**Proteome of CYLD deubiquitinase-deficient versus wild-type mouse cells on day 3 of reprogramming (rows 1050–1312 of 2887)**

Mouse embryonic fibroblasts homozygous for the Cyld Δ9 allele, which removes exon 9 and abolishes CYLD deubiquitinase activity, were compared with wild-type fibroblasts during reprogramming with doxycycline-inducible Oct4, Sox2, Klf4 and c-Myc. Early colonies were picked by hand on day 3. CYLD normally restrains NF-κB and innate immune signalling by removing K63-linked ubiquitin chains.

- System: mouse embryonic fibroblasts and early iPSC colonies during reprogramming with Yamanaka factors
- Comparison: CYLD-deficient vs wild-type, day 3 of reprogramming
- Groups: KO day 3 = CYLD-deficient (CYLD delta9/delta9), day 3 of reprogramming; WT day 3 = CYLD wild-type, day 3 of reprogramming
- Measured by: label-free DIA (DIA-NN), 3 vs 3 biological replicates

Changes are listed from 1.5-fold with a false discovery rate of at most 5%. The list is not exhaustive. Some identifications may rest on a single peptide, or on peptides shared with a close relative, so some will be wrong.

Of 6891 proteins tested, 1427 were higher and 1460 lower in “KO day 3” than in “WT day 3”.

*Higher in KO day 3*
Gene,Protein id,Protein name,Fold,Same direction in
Mccc2,Q3ULD5,"Methylcrotonoyl-CoA carboxylase beta chain, mitochondrial",2-fold,3/3
Fyn/Yes1,P39688,Tyrosine-protein kinase Fyn,2-fold,3/3
Mrpl43,Q99N89,Large ribosomal subunit protein mL43,2-fold,3/3
Itgb1,P09055,Integrin beta-1,2-fold,3/3
Bace1,P56818,Beta-secretase 1,2-fold,3/3
Ndufa5,Q9CPP6,NADH dehydrogenase [ubiquinone] 1 alpha subcomplex subunit 5,2-fold,3/3
Ndufa13,Q9ERS2,NADH dehydrogenase [ubiquinone] 1 alpha subcomplex subunit 13,2-fold,3/3
Kgd4,Q9CQX8,Alpha-ketoglutarate dehydrogenase component 4,2-fold,3/3
Sec11a,Q9R0P6,Signal peptidase complex catalytic subunit SEC11A,2-fold,3/3
Ndufaf6,A2AIL4,"NADH dehydrogenase (ubiquinone) complex I, assembly factor 6",2-fold,3/3
Scamp4,Q9JKV5,Secretory carrier-associated membrane protein 4,2-fold,3/3
Mlycd,Q99J39,"Malonyl-CoA decarboxylase, mitochondrial",2-fold,3/3
Bahd1,Q497V6,Bromo adjacent homology domain-containing 1 protein,2-fold,3/3
B3galnt2,Q8BG28,"UDP-GalNAc:beta-1,3-N-acetylgalactosaminyltransferase 2",2-fold,3/3
Chst14,Q80V53,Carbohydrate sulfotransferase 14,2-fold,3/3
Pgs1,Q8BHF7,"CDP-diacylglycerol--glycerol-3-phosphate 3-phosphatidyltransferase, mitochondrial",2-fold,3/3
Vdac2,Q60930,Non-selective voltage-gated ion channel VDAC2,2-fold,3/3
C4b,P01029,Complement C4-B,2-fold,3/3
Pxdn,Q3UQ28,Peroxidasin homolog,2-fold,3/3
Afg3l2,Q8JZQ2,Mitochondrial inner membrane m-AAA protease component AFG3L2,2-fold,3/3
Lamb1,P02469,Laminin subunit beta-1,2-fold,3/3
Rab3d/Rab8a/Rab8b/…,P35276,Ras-related protein Rab-3D,2-fold,3/3
C1qbp,O35658,"Complement component 1 Q subcomponent-binding protein, mitochondrial",2-fold,3/3
Glud1,P26443,"Glutamate dehydrogenase 1, mitochondrial",2-fold,3/3
Nptn,P97300,Neuroplastin,2-fold,3/3
Cmc1,Q9CPZ8,COX assembly mitochondrial protein homolog,2-fold,3/3
Flot1,O08917,Flotillin-1,2-fold,3/3
Cox4i1,P19783,"Cytochrome c oxidase subunit 4 isoform 1, mitochondrial",2-fold,3/3
Slc35e3,Q6PGC7,Solute carrier family 35 member E3,2-fold,3/3
Ndufs1,Q91VD9,"NADH-ubiquinone oxidoreductase 75 kDa subunit, mitochondrial",2-fold,3/3
Oxa1l,Q8BGA9,Mitochondrial inner membrane protein OXA1L,2-fold,3/3
Slc25a11,Q9CR62,Mitochondrial 2-oxoglutarate/malate carrier protein,2-fold,3/3
Alg10b,Q3UGP8,"Dol-P-Glc:Glc(2)Man(9)GlcNAc(2)-PP-Dol alpha-1,2-glucosyltransferase",2-fold,3/3
Ece1,Q4PZA2,Endothelin-converting enzyme 1,2-fold,3/3
Cybc1,Q3TYS2,Cytochrome b-245 chaperone 1,2-fold,3/3
Hras,Q61411,GTPase HRas,2-fold,3/3
Bphl,Q8R164,Serine hydrolase BPHL,2-fold,3/3
Stt3a,P46978,Dolichyl-diphosphooligosaccharide--protein glycosyltransferase subunit STT3A,2-fold,3/3
Sting1,Q3TBT3,Stimulator of interferon genes protein,2-fold,3/3
L2hgdh,Q91YP0,"L-2-hydroxyglutarate dehydrogenase, mitochondrial",2-fold,3/3
Twist2,Q9D030,Twist-related protein 2,2-fold,3/3
Tmed9,Q99KF1,Transmembrane emp24 domain-containing protein 9,2-fold,3/3
Fkbp9,Q9Z247,Peptidyl-prolyl cis-trans isomerase FKBP9,2-fold,3/3
Col1a1,P11087,Collagen alpha-1(I) chain,1.9-fold,3/3
Tomm5,B1AXP6,Mitochondrial import receptor subunit TOM5 homolog,1.9-fold,3/3
Tm9sf1,Q9DBU0,Transmembrane 9 superfamily member 1,1.9-fold,3/3
Aen,Q9CZI9,Apoptosis-enhancing nuclease,1.9-fold,3/3
Atp5f1b,P56480,"ATP synthase F(1) complex catalytic subunit beta, mitochondrial",1.9-fold,3/3
Sdc1,P18828,Syndecan-1,1.9-fold,3/3
Npr3,P70180,Atrial natriuretic peptide receptor 3,1.9-fold,3/3
Aldh1b1,Q9CZS1,"Aldehyde dehydrogenase X, mitochondrial",1.9-fold,3/3
Lipa,Q9Z0M5,Lysosomal acid lipase/cholesteryl ester hydrolase,1.9-fold,3/3
Ccdc90b,Q8C3X2,"Coiled-coil domain-containing protein 90B, mitochondrial",1.9-fold,3/3
Smim12,Q78RX3,Small integral membrane protein 12,1.9-fold,3/3
Ergic1,Q9DC16,Endoplasmic reticulum-Golgi intermediate compartment protein 1,1.9-fold,3/3
Myof,Q69ZN7,Myoferlin,1.9-fold,3/3
Got2,P05202,"Aspartate aminotransferase, mitochondrial",1.9-fold,3/3
Mtch1,Q791T5,Mitochondrial carrier homolog 1,1.9-fold,3/3
Gng12,Q9DAS9,Guanine nucleotide-binding protein G(I)/G(S)/G(O) subunit gamma-12,1.9-fold,3/3
Idh3b,Q91VA7,Isocitrate dehydrogenase,1.9-fold,3/3
Acads,Q07417,"Short-chain specific acyl-CoA dehydrogenase, mitochondrial",1.9-fold,3/3
Pcyox1l,Q8C7K6,Prenylcysteine oxidase 1-like,1.9-fold,3/3
Mrps18c,Q8R2L5,Small ribosomal subunit protein bS18m,1.9-fold,3/3
Clcn4,Q61418,H(+)/Cl(-) exchange transporter 4,1.9-fold,3/3
Cpne2,P59108,Copine-2,1.9-fold,3/3
Atp5me,Q06185,"ATP synthase F(0) complex subunit e, mitochondrial",1.9-fold,3/3
Gna11,P21278,Guanine nucleotide-binding protein subunit alpha-11,1.9-fold,3/3
Endod1,Q8C522,Endonuclease domain-containing 1 protein,1.9-fold,3/3
Rft1,Q8C3B8,Man(5)GlcNAc(2)-PP-dolichol translocation protein RFT1,1.9-fold,3/3
Hexb,P20060,Beta-hexosaminidase subunit beta,1.9-fold,3/3
Sfxn2,Q925N2,Sideroflexin-2,1.9-fold,3/3
Bcap31,Q61335,B-cell receptor-associated protein 31,1.9-fold,3/3
Adgrv1/Ppl,Q8VHN7,Adhesion G-protein coupled receptor V1,1.9-fold,2/2
Slc25a3,Q8VEM8,Solute carrier family 25 member 3,1.9-fold,3/3
Rhbdf1,Q6PIX5,Inactive rhomboid protein 1,1.9-fold,3/3
Aldh2,P47738,"Aldehyde dehydrogenase, mitochondrial",1.9-fold,3/3
Anxa2,P07356,Annexin A2,1.9-fold,3/3
Coq8b,Q566J8,"Atypical kinase COQ8B, mitochondrial",1.9-fold,3/3
Sparc,P07214,SPARC,1.9-fold,3/3
Magt1,Q9CQY5,Dolichyl-diphosphooligosaccharide--protein glycosyltransferase subunit MAGT1,1.9-fold,3/3
Itpr2,Q9Z329,"Inositol 1,4,5-trisphosphate-gated calcium channel ITPR2",1.9-fold,3/3
Cmc2,Q8K199,COX assembly mitochondrial protein 2 homolog,1.9-fold,3/3
Tmem87a,Q8BXN9,Transmembrane protein 87A,1.9-fold,3/3
Myadm,O35682,Myeloid-associated differentiation marker,1.9-fold,3/3
Creld1,Q91XD7,Protein disulfide isomerase Creld1,1.9-fold,3/3
Phb2,O35129,Prohibitin-2,1.9-fold,3/3
Atp6ap1,Q9R1Q9,V-type proton ATPase subunit S1,1.9-fold,3/3
Heg1,E9Q7X6,Protein HEG homolog 1,1.9-fold,3/3
Uqcr10,Q8R1I1,Cytochrome b-c1 complex subunit 9,1.9-fold,3/3
Znf182,Q6P560,Zinc finger protein 182,1.9-fold,3/3
P3h3,Q8CG70,Prolyl 3-hydroxylase 3,1.9-fold,3/3
Cnep1r1,Q3UJ81,Nuclear envelope phosphatase-regulatory subunit 1,1.9-fold,3/3
Mtres1,Q9CQF4,Mitochondrial transcription rescue factor 1,1.9-fold,3/3
Mtarc2,Q922Q1,Mitochondrial amidoxime reducing component 2,1.9-fold,3/3
Ndufs7,Q9DC70,"NADH dehydrogenase [ubiquinone] iron-sulfur protein 7, mitochondrial",1.9-fold,3/3
Gaa,P70699,Lysosomal alpha-glucosidase,1.9-fold,3/3
Mgat1,P27808,"Alpha-1,3-mannosyl-glycoprotein 2-beta-N-acetylglucosaminyltransferase",1.9-fold,3/3
Rhbdf2,Q80WQ6,Inactive rhomboid protein 2,1.9-fold,3/3
Gnptg,Q6S5C2,N-acetylglucosamine-1-phosphotransferase subunit gamma,1.9-fold,3/3
Q91WE4,Q91WE4,UPF0729 protein C18orf32 homolog,1.9-fold,3/3
Fam3c,Q91VU0,Protein FAM3C,1.9-fold,3/3
Orc5,Q9WUV0,Origin recognition complex subunit 5,1.9-fold,3/3
Tmco1,Q921L3,Calcium load-activated calcium channel,1.9-fold,3/3
Xylt1,Q811B1,Xylosyltransferase 1,1.9-fold,2/2
Fat1,A0A1L1SQU7,FAT atypical cadherin 1,1.9-fold,3/3
Tmem245,B1AZA5,Transmembrane protein 245,1.9-fold,3/3
Ergic3,Q9CQE7,Endoplasmic reticulum-Golgi intermediate compartment protein 3,1.9-fold,3/3
Rnf121,Q8R1Z9,E3 ubiquitin ligase Rnf121,1.9-fold,3/3
Tpst2,O88856,Protein-tyrosine sulfotransferase 2,1.9-fold,3/3
Ergic2,Q9CR89,Endoplasmic reticulum-Golgi intermediate compartment protein 2,1.9-fold,3/3
Atp5f1e,P56382,"ATP synthase F(1) complex subunit epsilon, mitochondrial",1.9-fold,3/3
Atp5mk,Q78IK2,"ATP synthase F(0) complex subunit k, mitochondrial",1.9-fold,3/3
Ssr4,Q62186,Translocon-associated protein subunit delta,1.9-fold,3/3
Mpc1,P63030,Mitochondrial pyruvate carrier 1,1.9-fold,3/3
Tm9sf4,Q8BH24,Transmembrane 9 superfamily member 4,1.9-fold,3/3
Heatr1,G3X9B1,HEAT repeat-containing protein 1,1.9-fold,3/3
Gap43,P06837,Neuromodulin,1.9-fold,3/3
Adck5,Q80V03,Uncharacterized aarF domain-containing protein kinase 5,1.9-fold,3/3
Ttc19,Q8CC21,"Tetratricopeptide repeat protein 19, mitochondrial",1.9-fold,3/3
Dnajc3,Q91YW3,DnaJ homolog subfamily C member 3,1.9-fold,3/3
Nipsnap2,O55126,Protein NipSnap homolog 2,1.9-fold,3/3
Hsdl2,Q2TPA8,Hydroxysteroid dehydrogenase-like protein 2,1.9-fold,3/3
Arl6ip1,Q9JKW0,ADP-ribosylation factor-like protein 6-interacting protein 1,1.9-fold,3/3
S100a10,P08207,Protein S100-A10,1.9-fold,3/3
Acadl,P51174,"Long-chain specific acyl-CoA dehydrogenase, mitochondrial",1.9-fold,3/3
Tmem33,Q9CR67,Transmembrane protein 33,1.9-fold,3/3
Ctsb,P10605,Cathepsin B,1.9-fold,3/3
Sec61a2,Q9JLR1,Protein transport protein Sec61 subunit alpha isoform 2,1.9-fold,3/3
Plscr3,Q9JIZ9,Phospholipid scramblase 3,1.9-fold,3/3
Manf,Q9CXI5,Mesencephalic astrocyte-derived neurotrophic factor,1.9-fold,3/3
Matn2,O08746,Matrilin-2,1.9-fold,3/3

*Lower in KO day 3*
Symbol,Protein id,Protein name,Fold,Same direction in
Q9CWU4,Q9CWU4,UPF0690 protein C1orf52 homolog,2.1-fold,3/3
Fkbp4,P30416,Peptidyl-prolyl cis-trans isomerase FKBP4,2.1-fold,3/3
Blvra,Q9CY64,Biliverdin reductase A,2.1-fold,3/3
Rad51ap1,Q8C551,RAD51-associated protein 1,2.1-fold,3/3
Dbnl,Q62418,Drebrin-like protein,2.1-fold,3/3
Gpn1,Q8VCE2,GPN-loop GTPase 1,2.1-fold,3/3
Taldo1,Q93092,Transaldolase,2.1-fold,3/3
Aip,O08915,AH receptor-interacting protein,2.1-fold,3/3
Cast,P51125,Calpastatin,2.1-fold,3/3
Prkrip1,Q9CWV6,PRKR-interacting protein 1,2.1-fold,3/3
Twf2,Q9Z0P5,Twinfilin-2,2.1-fold,3/3
Trir,Q9D735,Telomerase RNA component interacting RNase,2.1-fold,3/3
Rps27,Q6ZWU9,Small ribosomal subunit protein eS27,2.1-fold,3/3
Trim16,Q99PP9,Tripartite motif-containing protein 16,2.1-fold,3/3
Pgm1,Q9D0F9,Phosphoglucomutase-1,2.1-fold,3/3
Atp2a3,Q64518,Sarcoplasmic/endoplasmic reticulum calcium ATPase 3,2.1-fold,3/3
Smap1,Q91VZ6,Stromal membrane-associated protein 1,2.1-fold,3/3
Gfus,P23591,GDP-L-fucose synthase,2.1-fold,3/3
Wdr53,Q9DB94,WD repeat-containing protein 53,2.1-fold,3/3
Synrg,Q5SV85,Synergin gamma,2.1-fold,3/3
Dis3l2,Q8CI75,DIS3-like exonuclease 2,2.1-fold,3/3
Gemin2,Q9CQQ4,Gem-associated protein 2,2.1-fold,3/3
Nccrp1,G3X9C2,F-box only protein 50,2.1-fold,3/3
Asl,Q91YI0,Argininosuccinate lyase,2.1-fold,3/3
Plekho1,Q9JIY0,Pleckstrin homology domain-containing family O member 1,2.1-fold,3/3
Focad,A2AKG8,Focadhesin,2.1-fold,3/3
Nudc,O35685,Nuclear migration protein nudC,2.1-fold,3/3
Abr/Bcr,Q5SSL4,Active breakpoint cluster region-related protein,2.1-fold,3/3
Mob1b/Mob1a,Q8BPB0,MOB kinase activator 1B,2.1-fold,3/3
Thumpd1,Q99J36,THUMP domain-containing protein 1,2.1-fold,3/3
Zbtb21,E9Q444,Zinc finger and BTB domain-containing 21,2.1-fold,3/3
Impdh1,P50096,Inosine-5'-monophosphate dehydrogenase 1,2.1-fold,3/3
Hdac10,Q6P3E7,Polyamine deacetylase HDAC10,2.1-fold,2/2
Cab39/Cab39l,Q06138,Calcium-binding protein 39,2.1-fold,3/3
Spart,Q8R1X6,Spartin,2.1-fold,3/3
Ppm1g,Q61074,Protein phosphatase 1G,2.1-fold,3/3
Rps26,P62855,Small ribosomal subunit protein eS26,2.1-fold,3/3
Ube2z,Q3UE37,Ubiquitin-conjugating enzyme E2 Z,2.1-fold,3/3
Ttc4,Q8R3H9,Tetratricopeptide repeat protein 4,2.1-fold,3/3
Apeh,Q8R146,Acylamino-acid-releasing enzyme,2.1-fold,3/3
Dcun1d1,Q9QZ73,DCN1-like protein 1,2.1-fold,3/3
Gphn,Q8BUV3,Gephyrin,2.1-fold,3/3
Nadk,P58058,NAD kinase,2.1-fold,3/3
Arpc1a,Q9R0Q6,Actin-related protein 2/3 complex subunit 1A,2-fold,3/3
Fbxo4,Q8CHQ0,F-box only protein 4,2-fold,2/2
Stat5b,P42232,Signal transducer and activator of transcription 5B,2-fold,3/3
Eef2,P58252,Elongation factor 2,2-fold,3/3
Sh3bp2,Q06649,SH3 domain-binding protein 2,2-fold,3/3
Slc7a6os,Q7TPE5,Probable RNA polymerase II nuclear localization protein SLC7A6OS,2-fold,3/3
Lzic,Q8K3C3,Protein LZIC,2-fold,3/3
Paox,Q8C0L6,Peroxisomal N(1)-acetyl-spermine/spermidine oxidase,2-fold,3/3
Senp5,Q6NXL6,Sentrin-specific protease 5,2-fold,3/3
Zbtb8os,Q505B7,Protein archease,2-fold,2/2
Ankrd13a,Q80UP5,Ankyrin repeat domain-containing protein 13A,2-fold,3/3
Xpnpep1,Q6P1B1,Xaa-Pro aminopeptidase 1,2-fold,3/3
Naf1,Q3UMQ8,H/ACA ribonucleoprotein complex non-core subunit NAF1,2-fold,3/3
Maged2,Q9ER67,MAGE family member D2,2-fold,3/3
Hdhd2,Q3UGR5,Haloacid dehalogenase-like hydrolase domain-containing protein 2,2-fold,3/3
Stk24,Q99KH8,Serine/threonine-protein kinase 24,2-fold,3/3
Sumo2/Sumo3,P61957,Small ubiquitin-related modifier 2,2-fold,3/3
Ebf3/Ebf1,O08791,Transcription factor COE3,2-fold,3/3
Cep164,Q5DU05,Centrosomal protein of 164 kDa,2-fold,3/3
Prrc2b,Q7TPM1,Protein PRRC2B,2-fold,3/3
Paics,Q9DCL9,Bifunctional phosphoribosylaminoimidazole carboxylase/phosphoribosylaminoimidazole succinocarboxamide synthetase,2-fold,3/3
Abl1,P00520,Tyrosine-protein kinase ABL1,2-fold,3/3
Rrm2,P11157,Ribonucleoside-diphosphate reductase subunit M2,2-fold,3/3
Kansl2,Q8BQR4,KAT8 regulatory NSL complex subunit 2,2-fold,2/2
Pkm,P52480,Pyruvate kinase PKM,2-fold,3/3
Trmt6,Q8CE96,tRNA (adenine(58)-N(1))-methyltransferase non-catalytic subunit TRM6,2-fold,3/3
Uba2,Q9Z1F9,SUMO-activating enzyme subunit 2,2-fold,3/3
Hmgcs1,Q8JZK9,"Hydroxymethylglutaryl-CoA synthase, cytoplasmic",2-fold,3/3
Cks2,P56390,Cyclin-dependent kinases regulatory subunit 2,2-fold,3/3
Ush1g,Q80T11,pre-mRNA splicing regulator USH1G,2-fold,3/3
Ntan1,Q64311,Protein N-terminal asparagine amidohydrolase,2-fold,3/3
Tsn,Q62348,Translin,2-fold,3/3
Txn,P10639,Thioredoxin,2-fold,3/3
Mtap,Q9CQ65,S-methyl-5'-thioadenosine phosphorylase,2-fold,3/3
Glmn,Q8BZM1,Glomulin,2-fold,3/3
Ppp6r1,Q7TSI3,Serine/threonine-protein phosphatase 6 regulatory subunit 1,2-fold,3/3
Oxsr1,Q6P9R2,Serine/threonine-protein kinase OSR1,2-fold,3/3
Cep152,A2AUM9,Centrosomal protein of 152 kDa,2-fold,3/3
Txndc9,Q9CQ79,Thioredoxin domain-containing protein 9,2-fold,3/3
Rps12,P63323,Small ribosomal subunit protein eS12,2-fold,3/3
Ahsa1,Q8BK64,Activator of 90 kDa heat shock protein ATPase homolog 1,2-fold,3/3
Fam104a,A2A6P4,"Family with sequence similarity 104, member A",2-fold,3/3
Parvb,Q9ES46,Beta-parvin,2-fold,2/2
Dmd,P11531,Dystrophin,2-fold,3/3
Atic,Q9CWJ9,Bifunctional purine biosynthesis protein ATIC,2-fold,3/3
Stmn1/Stmn2,P54227,Stathmin,2-fold,3/3
Snx1,Q9WV80,Sorting nexin-1,2-fold,3/3
Crybg3,Q80W49,Beta/gamma crystallin domain-containing protein 3,2-fold,3/3
Acap3,Q6NXL5,"Arf-GAP with coiled-coil, ANK repeat and PH domain-containing protein",2-fold,3/3
Fkbp3,Q62446,Peptidyl-prolyl cis-trans isomerase FKBP3,2-fold,3/3
Gstt3,Q99L20,Glutathione S-transferase theta-3,2-fold,3/3
Ubl4a,P21126,Ubiquitin-like protein 4A,2-fold,3/3
Dnajc8,Q6NZB0,DnaJ homolog subfamily C member 8,2-fold,3/3
Cdc37,Q61081,Hsp90 co-chaperone Cdc37,2-fold,3/3
Nars1,Q8BP47,"Asparagine--tRNA ligase, cytoplasmic",2-fold,3/3
Cfl2,P45591,Cofilin-2,2-fold,3/3
Pafah1b1,P63005,Platelet-activating factor acetylhydrolase IB subunit beta,2-fold,3/3
Map6,Q7TSJ2,Microtubule-associated protein 6,2-fold,3/3
Ube4b,Q9ES00,Ubiquitin conjugation factor E4 B,2-fold,3/3
Klhdc4,Q921I2,Kelch domain-containing protein 4,2-fold,3/3
Eif1ad,Q3THJ3,Probable RNA-binding protein EIF1AD,2-fold,3/3
Ube2d3/Ube2d2,P61079,Ubiquitin-conjugating enzyme E2 D3,2-fold,3/3
Irak3,Q8K4B2,Interleukin-1 receptor-associated kinase 3,2-fold,3/3
Irf3,P70671,Interferon regulatory factor 3,2-fold,3/3
Ubr3,Q5U430,E3 ubiquitin-protein ligase UBR3,2-fold,3/3
Akr1a1,Q9JII6,Aldo-keto reductase family 1 member A1,2-fold,3/3
Dhps,Q3TXU5,Deoxyhypusine synthase,2-fold,3/3
Mettl1,Q9Z120,tRNA (guanine-N(7)-)-methyltransferase,2-fold,3/3
Dsp,E9Q557,Desmoplakin,2-fold,3/3
Secisbp2,Q3U1C4,Selenocysteine insertion sequence-binding protein 2,2-fold,3/3
Arhgap12,Q8C0D4,Rho GTPase-activating protein 12,2-fold,3/3
Eif2b4,Q61749,Translation initiation factor eIF2B subunit delta,2-fold,3/3
Cops5,O35864,COP9 signalosome complex subunit 5,2-fold,3/3
Hoxc6,P10629,Homeobox protein Hox-C6,2-fold,3/3
Gabpb1,Q00420,GA-binding protein subunit beta-1,2-fold,3/3
Dvl2/Dvl3,Q60838,Segment polarity protein dishevelled homolog DVL-2,2-fold,3/3
Adat1,Q9JHI2,tRNA-specific adenosine deaminase 1,2-fold,3/3
Kif7,B7ZNG0,Kinesin-like protein KIF7,2-fold,3/3
Celsr1,O35161,Cadherin EGF LAG seven-pass G-type receptor 1,2-fold,3/3
Ppa1,Q9D819,Inorganic pyrophosphatase,1.9-fold,3/3
Abhd14b,Q8VCR7,Putative protein-lysine deacylase ABHD14B,1.9-fold,3/3
Papss1,Q60967,Bifunctional 3'-phosphoadenosine 5'-phosphosulfate synthase 1,1.9-fold,3/3
Eif2a,Q8BJW6,Eukaryotic translation initiation factor 2A,1.9-fold,3/3
Pdcd2l,Q8C5N5,Programmed cell death protein 2-like,1.9-fold,3/3
Synj2,Q9D2G5,Synaptojanin-2,1.9-fold,3/3
Rnf4,Q9QZS2,E3 ubiquitin-protein ligase RNF4,1.9-fold,3/3
Nsfl1c,Q9CZ44,NSFL1 cofactor p47,1.9-fold,3/3
Dab2,P98078,Disabled homolog 2,1.9-fold,3/3
Def6,Q8C2K1,Differentially expressed in FDCP 6,1.9-fold,3/3